Title: Drosophila melanogaster Uncharacterized protein, isoform C (Dmel\CG2186)

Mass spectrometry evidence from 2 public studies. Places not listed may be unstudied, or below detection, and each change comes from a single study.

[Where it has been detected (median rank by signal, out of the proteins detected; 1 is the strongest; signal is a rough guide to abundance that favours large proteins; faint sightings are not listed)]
* prepupa  #2800 of 6900 (1 study)
* larva  #3000 of 5000 (1 study)

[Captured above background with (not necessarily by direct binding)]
* oligo-dT polyA+ RNA pull-downs from Drosophila S2 cells; UV crosslinked vs non-crosslinked: 37× (n=3)
* oligo-dT polyA+ RNA pull-downs from Drosophila S2 cells; formaldehyde crosslinked vs non-crosslinked: 7.8× (n=3)